## PAXIP1 (PAX-interacting protein 1), Homo sapiens

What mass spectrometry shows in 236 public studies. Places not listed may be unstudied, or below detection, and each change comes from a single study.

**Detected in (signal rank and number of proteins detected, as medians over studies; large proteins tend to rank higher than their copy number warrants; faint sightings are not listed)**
D283 Med cells  #2800 of 9600 (1 study)
hCMEC/D3 cells  #1900 of 3200 (1 study)
RC-K8 cells  #2900 of 7800 (1 study)
JJN-3 cells  #3100 of 8400 (1 study)
NALM-6 cells  #3100 of 8100 (1 study)
cultured breast cell line  #3000 of 6900 (1 study)
LM2 cells  #3200 of 7400 (1 study)
iPSC-derived macrophages  #3600 of 9100 (1 study)
T-REx-293 cells  #3600 of 8900 (1 study)
Flp-In T-REx 293 cells  #3500 of 8300 (1 study)
COR-L24 cells  #3700 of 8500 (1 study)
BT-20 cells  #3600 of 8100 (1 study)
A1847 cells  #2700 of 4400 (1 study)
NCI-H929 cells  #3700 of 8500 (1 study)
HEK293T cells (Homo sapiens with Severe acute respiratory syndrome coronavirus 2)  #3000 of 5200 (1 study)
KBM-7 cells  #3600 of 7500 (1 study)
SNU-423 cells  #3400 of 6600 (1 study)
451Lu cells  #2700 of 4000 (1 study)
HEK293 Flp-In cells  #4000 of 8400 (1 study)
induced pluripotent stem cells  #3800 of 7800 (11 studies, middle half 3700 to 4500)
Hep3B2.1-7 cells  #3500 of 6600 (1 study)
Merkel cell carcinoma xenograft tumor (Homo sapiens with Mus musculus)  #4500 of 11000 (1 study)
embryoid bodies  #3700 of 7200 (1 study)
MM.1S cells  #3800 of 7600 (2 studies, 3800 to 3900)
SaOS-2 cells  #3700 of 7000 (1 study)
embryonic stem cells  #4000 of 8000 (4 studies, 3200 to 5200)
Huh7 cells (Homo sapiens with SARS coronavirus)  #3600 of 6500 (1 study)
SUM159PT cells  #3500 of 5800 (2 studies)
RS4;11 cells  #3500 of 5800 (1 study)
cancer cell lines  #3900 of 7300 (1 study)
naive pluripotent stem cells  #3000 of 4300 (1 study)
HEK293T cells  #3900 of 7100 (20 studies, middle half 3500 to 4600)
MD55A3 cells  #4000 of 7700 (1 study)
A673 cells  #3700 of 6300 (1 study)
TIG-3 cells  #3700 of 6700 (1 study)
CD4+ T cells  #4000 of 7700 (2 studies, 3400 to 4700)
K029A cells  #3700 of 6600 (1 study)
HMC3 cells  #4200 of 8200 (1 study)
patient-derived tumoroids  #3800 of 6600 (1 study)
Panc 10.05 cells  #3400 of 5500 (1 study)
OCI-Ly1 cells  #4100 of 7900 (1 study)
MCF-7 cells  #4100 of 7600 (8 studies, middle half 3700 to 4400)
VCaP cells  #3900 of 7100 (1 study)
SH-SY5Y cells  #4600 of 9400 (5 studies, 4500 to 6100)
SD-1 cells  #3600 of 5700 (1 study)
iPSC-derived cardiomyocytes  #5000 of 11000 (1 study)
Huh7 cells (Homo sapiens with Severe acute respiratory syndrome coronavirus 2)  #4100 of 7600 (1 study)
SIG-M5 cells  #3700 of 5800 (1 study)
SK-N-BE(2) cells  #4200 of 7600 (1 study)
DKFZ-BT66 cells  #3600 of 5700 (1 study)
HaCaT cells (Homo sapiens with Human alphaherpesvirus 1)  #3900 of 6600 (1 study)
medulloblastoma  #4100 of 7200 (1 study)
iPSC-derived dopaminergic neurons  #4500 of 8800 (1 study)
Jurkat cells  #4300 of 7600 (6 studies, 2100 to 5800)
293T cells  #4200 of 7600 (1 study)
1321N1 cells  #5100 of 11000 (1 study)
PL-21 cells  #3700 of 5700 (1 study)
mesangial cells  #4100 of 6800 (1 study)
Flp-In 293 cells  #4300 of 7700 (1 study)
293T cells (Homo sapiens with Severe acute respiratory syndrome coronavirus 2)  #4300 of 7600 (1 study)
T-ALL cells  #4300 of 7500 (1 study)
NB4 cells  #3800 of 6000 (1 study)
fibroblasts (Homo sapiens with human cytomegalovirus)  #4000 of 6600 (1 study)
OCI-AML2 cells  #3900 of 6100 (1 study)
TT cells  #4500 of 8100 (1 study)
CD34+ hematopoietic stem/progenitor cells  #4200 of 7000 (1 study)
K562 cells  #4300 of 7400 (12 studies, middle half 3700 to 4900)
HEK293 cells  #4300 of 7100 (25 studies, middle half 3700 to 4700)
OCI-AML5 cells  #3900 of 5900 (1 study)
LS180 cells  #5300 of 11000 (1 study)
A549-ACE2 cells (Homo sapiens with Severe acute respiratory syndrome coronavirus 2)  #3900 of 5700 (1 study)
HT-1080 cells  #4700 of 8200 (1 study)
MIA PaCa-2 cells  #4300 of 6900 (2 studies, 3300 to 5300)
OCI-AML3 cells  #4000 of 6000 (1 study)
AML cells  #3900 of 5700 (1 study)
MCF10A cells  #4100 of 6300 (1 study)
N/TERT-1 keratinocytes  #4300 of 6900 (1 study)
A549 cells (Homo sapiens with Human adenovirus C serotype 5)  #3900 of 5600 (1 study)
THP-1 macrophages (Homo sapiens with Vaccinia virus)  #4400 of 7200 (1 study)
HEL92.1.7 cells  #4000 of 5800 (1 study)
MV4-11 cells  #4500 of 7400 (3 studies, 4200 to 5800)
Ishikawa cells  #4300 of 6800 (1 study)
MCF7 and T47D cells  #4500 of 7400 (1 study)
SK-N-BE(2) cells (Homo sapiens with Human alphaherpesvirus 3)  #3900 of 5600 (1 study)
Kasumi-1 cells  #4000 of 5900 (1 study)
prostate cancer cells  #5200 of 9600 (1 study)
NCI-H292 cells  #4100 of 6000 (1 study)
iPSC-derived neural cells  #4800 of 8300 (1 study)
A549 cells (Homo sapiens with Influenza A virus)  #4900 of 8600 (1 study)
PLB-985 cells  #4100 of 5900 (1 study)
A549 cells  #4800 of 8100 (4 studies, 2700 to 6600)
KG-1 cells  #4100 of 6000 (1 study)
A375 cells  #4800 of 8100 (3 studies, 3500 to 5600)
colorectal cancer organoids  #4200 of 6300 (2 studies)
THP-1 macrophages  #4500 of 7100 (1 study)
Huh7 cells (Homo sapiens with MERS coronavirus)  #4400 of 6900 (1 study)
NCI-H2030 cells  #4800 of 7900 (1 study)
Huh7 cells  #4700 of 7600 (7 studies, 1500 to 5700)
cervical squamous cell carcinoma cells  #4300 of 6300 (1 study)
lymphoma cell lines  #5100 of 9100 (1 study)
trophectoderm-like cells  #5000 of 8600 (1 study)
PSN1 cells  #5100 of 8900 (1 study)
MDA-MB-468 cells  #5700 of 11000 (1 study)
foreskin fibroblasts  #5200 of 9000 (1 study)
MDA-MB-231 cells  #5300 of 9300 (4 studies, 3500 to 6000)
OPM-2 cells  #5000 of 8100 (1 study)
A2780 cells  #4700 of 7300 (1 study)
LP-1 cells  #5000 of 8100 (1 study)
NCI-H660 cells  #5400 of 9500 (1 study)
SW620 cells  #4600 of 6800 (3 studies, 4000 to 4600)
SK-MEL-147 cells  #5000 of 8000 (1 study)
U1 cells (Homo sapiens with Human immunodeficiency virus 1)  #4500 of 6400 (1 study)
U937 cells  #4600 of 6800 (2 studies, 4300 to 4900)
PANC-1 cells  #4900 of 7800 (1 study)
SU.86.86 cells  #5000 of 7900 (1 study)
GP2d cells  #4600 of 6700 (1 study)
BE(2)-C cells  #4800 of 7400 (1 study)
SK-MEL-2 cells  #5000 of 8000 (1 study)
urothelial cells  #4900 of 7500 (1 study)
BT-474 cells  #5000 of 8000 (2 studies, 4100 to 5900)
MFM223 and MDA-MB-231 cells  #4700 of 6900 (1 study)
HAP1 cells  #4800 of 7400 (6 studies, 4500 to 5300)
MelJuSo cells  #4600 of 6700 (1 study)
TEX cells  #4600 of 6800 (1 study)
MEL202 R625G-DEG cells  #5000 of 7900 (1 study)
A431 cells  #5100 of 8000 (2 studies, 4700 to 5500)
HFFF2 cells (Homo sapiens with Human betaherpesvirus 5)  #4700 of 6800 (1 study)
1BR3-hTERT cells  #4900 of 7400 (1 study)
cultured cancer cells  #5200 of 8300 (1 study)
HCT116 cells  #5700 of 9900 (2 studies, 5300 to 6100)
urothelial cells (Homo sapiens with BK polyomavirus)  #5000 of 7500 (1 study)
HaCaT cells  #5300 of 8400 (3 studies, 4200 to 6500)
melanoma cells  #5000 of 7400 (1 study)
HMy2.C1R cells  #5100 of 7700 (1 study)
LNCaP cells  #5500 of 8800 (1 study)
MEG-01 cells  #5100 of 7400 (1 study)
lentoid bodies  #5500 of 8700 (1 study)
PC-3 cells  #5700 of 9000 (1 study)
SW480 cells  #5500 of 8500 (2 studies, 5100 to 5900)
renal proximal tubular epithelial cells (Homo sapiens with BK polyomavirus)  #5200 of 7500 (1 study)
HepG2 cells  #5400 of 8000 (6 studies, 4100 to 6500)
LS1034 cells  #5300 of 7900 (1 study)
mobilized peripheral blood CD34+ cells  #5500 of 8300 (1 study)
leukemic stem/progenitor cells  #5400 of 7800 (1 study)
NCI-H1975 cells  #5500 of 7900 (1 study)
SK-MEL-28 cells  #6500 of 11000 (1 study)
SW1463 cells  #5900 of 8600 (1 study)
HT-29 cells  #6300 of 9400 (2 studies, 5900 to 6700)
SNU-C5 cells (Homo sapiens with Escherichia coli)  #6200 of 9100 (1 study)
lung  #6700 of 9800 (2 studies, 6000 to 7300)

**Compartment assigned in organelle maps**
nucleus  NCI-H1568 cells, NCI-H2009 cells, NCI-H727 cells, Flp-In 293 cells, HEK293 cells

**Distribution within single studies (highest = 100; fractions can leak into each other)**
COR-L24 cells 100, TT cells 55, SU.86.86 cells 35, KYSE-270 cells 6
induced pluripotent stem cells 100, iPSC-derived endothelial cells 17
fractions of neural stem cells: nucleus 100, whole 26, cytosol 16

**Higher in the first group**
22Rv1 prostate cancer cells vs benign RWPE-1 cells, both in MEM — human 22Rv1 prostate cancer cells vs human RWPE-1 benign prostate epithelial cells — 1.7x (n=3)
EBV infection (4 days) vs uninfected — primary B cells isolated from human peripheral blood and cultured — 1.4x (n=3)
doxycycline-induced EWSR1-FLI1 knockdown vs untreated — human EW-1 Ewing sarcoma cells with doxycycline-inducible EWSR1-FLI1 shRNA — 1.6x (n=3)
iPSC 201B7 vs parental dermal fibroblasts — human induced pluripotent stem cells 201B7 vs human dermal fibroblasts HDF1388 in culture — 4.6x (n=3)
5 uM brequinar (24 h) vs DMSO — human PaTu-8902 pancreatic cancer cells — 1.3x (n=3)
10 µM TBBPS vs DMSO (8 days) — in vitro differentiated human SGBS adipocytes — 1.8x (n=4)
SW620 vs SW480 cells — human SW620 colorectal adenocarcinoma cells vs human SW480 colorectal adenocarcinoma cells — 1.4x (n=3)

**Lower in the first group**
tazemetostat vs DMSO, wild-type HIV-1 infection — human CD4+ T cells infected in vitro with wild-type HIV-1 — 1.7x (n=6)
Inflachromene (5 days) vs untreated — proliferative early-passage human IMR90 lung fibroblasts — 1.7x (n=3)
DMAG-17 (3 days) vs untreated — proliferative early-passage human IMR90 lung fibroblasts — 1.6x (n=3)
induced hepatocytes vs iPSCs, both control — induced hepatocytes differentiated from human iPSCs in culture vs human induced pluripotent stem cells — 1.6x (n=5)
Ngn2-induced neurons (18 days) vs hiPSCs — human hiPSC-derived Ngn2-induced neurons vs human hiPSCs — 3.5x (n=2)
day 10 vs day 0 of neuronal differentiation — H9 human embryonic stem cells differentiating into induced neurons by NGN2 induction — 1.4x (n=2)
day 7 of neuronal induction vs undifferentiated iPSCs — human iPSC-derived cells carrying doxycycline-inducible NGN2, cultured feeder-free — 1.7x (n=3)
day 14 of neuronal induction vs undifferentiated iPSCs — human iPSC-derived cells carrying doxycycline-inducible NGN2, cultured feeder-free — 1.9x (n=3)
iPSC-derived endothelial cells (day 21) vs undifferentiated iPSCs — human iPSC-derived endothelial cells vs human induced pluripotent stem cells — 5.8x (n=3)
day 7 of neuronal differentiation vs undifferentiated iPSCs — human KOLF2.1J iPSCs differentiated into neurons in culture — 2.1x (n=5)
day 10 of neuronal differentiation vs undifferentiated iPSCs — human KOLF2.1J iPSCs differentiated into neurons in culture — 2.8x (n=5)
day 14 of neuronal differentiation vs undifferentiated iPSCs — human KOLF2.1J iPSCs differentiated into neurons in culture — 4.4x (n=5)
day 21 of neuronal differentiation vs undifferentiated iPSCs — human KOLF2.1J iPSCs differentiated into neurons in culture — 5.4x (n=5)
day 21 of differentiation vs day 0 iPSCs — human Ff-I01 iPSCs differentiated into hepatocyte-like cells in 2D culture — 2.2x (n=3)
day 15 of differentiation vs day 0, wild type — human LUHMES cells differentiated towards neurons in culture — 2.4x (n=3)
long-term estrogen deprivation vs parental regular medium — human MCF7 breast cancer cells — 1.6x (n=3)
palbociclib (7 days) vs DMSO, in serum-containing medium — human MDA-MB-231 breast cancer cells — 1.7x (n=2)
palbociclib (7 days) vs DMSO, serum-free medium for the last 24 h — human MDA-MB-231 breast cancer cells — 1.7x (n=3)
wheldone (1 µM, 24 h) vs DMSO — human OV231 ovarian cancer cells — 1.5x (n=3)
doxycycline-induced EWSR1-FLI1 knockdown vs untreated — human RD-ES Ewing sarcoma cells with doxycycline-inducible EWSR1-FLI1 shRNA — 2.1x (n=3)
day 8 vs day 0 of neuronal induction, 2D culture — human ReNcell neural stem cells differentiated into neurons — 1.5x (n=2)
day 18 vs day 0 of neuronal induction, 2D culture — human ReNcell neural stem cells differentiated into neurons — 1.9x (n=2)
day 8 vs day 0 of neuronal induction, 3D culture — human ReNcell neural stem cells differentiated into neurons — 1.7x (n=2)
day 18 vs day 0 of neuronal induction, 3D culture — human ReNcell neural stem cells differentiated into neurons — 2.2x (n=2)
retinoic acid in 10% FBS for 6 days vs undifferentiated — human SH-SY5Y neuroblastoma cells — 1.8x (n=3)
retinoic acid then retinoic acid plus TPA in 10% FBS for 6 days vs undifferentiated — human SH-SY5Y neuroblastoma cells — 1.6x (n=3)
retinoic acid in 3% FBS for 6 days vs undifferentiated — human SH-SY5Y neuroblastoma cells — 2.3x (n=3)
differentiation for 10 days vs undifferentiated, wild type — human SH-SY5Y neuroblastoma cells — 2.1x (n=3)
hypoxia vs normoxia, both at pH 6.4 — human SW1222 colorectal cancer cells — 1.6x (n=3)
aging vs control — human WI-38 fibroblast cells — 1.7x

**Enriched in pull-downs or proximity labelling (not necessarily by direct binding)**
BirA*-GR pull-down vs BirA* alone, both with dexamethasone — BioID streptavidin pull-downs of BirA*-GR from human Flp-In T-REx 293 cells vs streptavidin pull-downs of BirA* control from human Flp-In T-REx 293 cells — 6000x (n=2)
RBBP5 IP vs IgG control IP — endogenous immunoprecipitations from human HEK293T cells — quantified only in RBBP5 IP (n=3)
H1.2 pull-down vs empty beads — Strep-Tactin pull-downs from human HEK293T cell lysate — quantified only in H1.2 (n=3)
BioID-Myc-EYA4 pull-down vs BioID-Myc alone — streptavidin pull-downs of biotinylated proteins from human HEK293T cells expressing BioID-Myc constructs — 3.4x (n=4)
TRMT112-BirA* pull-down vs eGFP-BirA* — BioID streptavidin pull-downs from human HEK293T cells — quantified only in TRMT112 WT (n=5)
MAFG miniTurbo pull-down (DMSO) vs NLS-miniTurbo control — streptavidin pull-downs of biotinylated proteins from human HEK293T cells expressing miniTurbo fusions — 10x (n=2)
ZNF746 miniTurbo pull-down (DMSO) vs NLS-miniTurbo control — streptavidin pull-downs of biotinylated proteins from human HEK293T cells expressing miniTurbo fusions — quantified only in ZNF746 DMSO (n=3)
NUDT5-3xFlag pull-down vs untagged control pull-down — anti-FLAG pull-downs from human HEK293T cells — 2.6x (n=3, technical repeats)
GFP-PRICKLE1 pull-down vs GFP alone — anti-GFP pull-downs from human MDA-MB-231 breast cancer cells stably expressing GFP or GFP-PRICKLE1 — quantified only in GFP-PRICKLE1 (n=2)
C/EBPα p42-BirA vs BirA alone — neutravidin pull-downs of biotinylated proteins from human NB4 cells expressing BirA ligase — 3.4x (n=8)
miniTurbo-mCherry-p62 proximity labelling vs mCherry-p62 without miniTurbo — streptavidin pull-downs of biotinylated proteins from human RPE1 cells stably expressing mCherry-p62 — 3.7x (n=4)
SUMO2/3 pull-down vs IgG control pull-down, vehicle-treated — RIME chromatin pull-downs from human VCaP cells — quantified only in SUMO DMSO vehicle (n=3)
AR pull-down vs normal rabbit serum control pull-down, both with DHT for 2 h — RIME chromatin pull-downs from human VCaP cells — quantified only in AR DMSO DHT (n=3)

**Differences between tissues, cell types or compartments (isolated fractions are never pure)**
nucleus vs cytosol, resting cells — Homo sapiens CD4+ T cells — 4.2x higher (n=3)
fibroblasts vs iPSCs — Homo sapiens — 2x lower (n=3)
nuclear vs cytoplasmic fraction, mock-infected — Homo sapiens foreskin fibroblasts — quantified only in Nucleus mock (n=3)
nuclear fraction vs cytoplasmic fraction — Homo sapiens HEK293F cells — quantified only in nucleus input (n=4)
nucleus vs whole cell input — human neural stem cells — 3.5x higher (n=4)
nucleus vs cytosol — human neural stem cells — 5.5x higher (n=4)

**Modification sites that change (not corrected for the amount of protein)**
K242 acetylation (Q6ZW49): MS-275 (3 µM, 24 h) vs untreated — human HAP1 cells — 1.5x lower (n=3)
K859 acetylation (Q6ZW49): MS-275 (3 µM, 24 h) vs untreated — human HAP1 cells — 1.3x lower (n=3)
S235 phosphorylation (Q6ZW49): 8 days vs 0 min of differentiation — human pluripotent stem cells differentiating into cerebral organoids — 1.4x lower (n=4)
S255 phosphorylation (Q6ZW49): copanlisib plus subasumstat (24 h) vs vehicle control (24 h) — human pancreatic ductal adenocarcinoma cells — 1.6x lower (n=3)